PST2 NAD(P)H quinone oxidoreductase PST2 in Candida albicans

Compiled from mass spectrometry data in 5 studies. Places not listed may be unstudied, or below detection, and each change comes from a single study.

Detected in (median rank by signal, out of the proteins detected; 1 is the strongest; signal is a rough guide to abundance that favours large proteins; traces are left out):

  cultured cells  no. 1000 of 3600 (3 studies, 720 to 1900)
  bone marrow-derived macrophages (Mus musculus with Candida albicans)  no. 3200 of 9300 (1 study)

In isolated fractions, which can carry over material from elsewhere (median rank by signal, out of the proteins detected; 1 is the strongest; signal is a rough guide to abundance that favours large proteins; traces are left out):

  cultured cells, mitochondria  no. 430 of 2000 (1 study)

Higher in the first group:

  Candida albicans SC5314 cells | Lee medium vs YNB minimal medium | 1.7× (n=4)
  Candida albicans cells | gid5 deletion vs wild type | 1.8× (n=3)
  Candida albicans cells | gid4 deletion vs wild type, 15 min copper stress | 1.5× (n=3)

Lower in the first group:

  Candida albicans SC5314 cells | Spider medium vs YNB minimal medium | 1.9× (n=4)